BCKDK (Protein-serine/threonine kinase) in Sus scrofa

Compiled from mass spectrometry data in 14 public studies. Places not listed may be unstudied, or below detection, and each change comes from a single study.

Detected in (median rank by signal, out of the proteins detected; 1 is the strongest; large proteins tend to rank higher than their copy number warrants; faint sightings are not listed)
heart: rank 460 of 2400 (1 study)
left ventricle: rank 680 of 5000 (1 study)
right ventricle: rank 830 of 5000 (1 study)
left atrium: rank 1000 of 5200 (1 study)
right atrium: rank 1100 of 5200 (1 study)
heart left ventricle: rank 950 of 2400 (2 studies, 900 to 990)
pancreas: rank 1700 of 6500 (2 studies, 1400 to 2100)
pancreatic ductal organoids: rank 2300 of 8300 (1 study)
liver: rank 2600 of 5600 (1 study)
kidney: rank 2100 of 3300 (1 study)
granulosa cells: rank 2100 of 3100 (1 study)
caudate nucleus: rank 3400 of 5100 (1 study)
longissimus dorsi muscle: rank 3400 of 5100 (1 study)
anterior pituitary cells: rank 4200 of 6400 (1 study)
lung: rank 4200 of 6100 (1 study)

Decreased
6 months vs 0 months old, small-body Lijiang pigs — longissimus dorsi muscle of small-body Lijiang pigs — 1.7× (n=3)